ekl-6 (RTP1_C1 domain-containing protein), Caenorhabditis elegans

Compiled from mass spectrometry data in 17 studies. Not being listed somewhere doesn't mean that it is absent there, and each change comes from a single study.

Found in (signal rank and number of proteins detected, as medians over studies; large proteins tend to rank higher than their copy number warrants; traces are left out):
embryo  no. 960 of 1900 (1 study)
whole body  no. 1900 of 5100 (2 studies, 1100 to 2800)
whole animal  no. 2200 of 5000 (3 studies, 2000 to 2400)
larva  no. 1900 of 3300 (1 study)
gonad  no. 1600 of 2500 (1 study)
young adult  no. 2500 of 5200 (2 studies, 1600 to 3300)
dauer larva  no. 2000 of 3100 (1 study)
whole organism  no. 2500 of 4500 (5 studies, 1600 to 3600)

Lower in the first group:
insoluble fraction of lysate from non-synchronized hsp-17 deletion Caenorhabditis elegans heated at 37 °C; added Sip1 vs no added chaperone: 1.5× (n=4)
whole adult C. elegans worms; daf-2(e1370) vs wild type, both at day 15 of adulthood: 2× (n=4)

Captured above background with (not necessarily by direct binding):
antiserum co-immunoprecipitations from lysate of mixed-stage Caenorhabditis elegans worms; Sip1 pull-down vs pre-immune serum control, at 20 °C: 3.2× (n=3)
antiserum co-immunoprecipitations from lysate of mixed-stage Caenorhabditis elegans worms; Hsp16.2 pull-down vs pre-immune serum control, at 20 °C: 3.4× (n=3)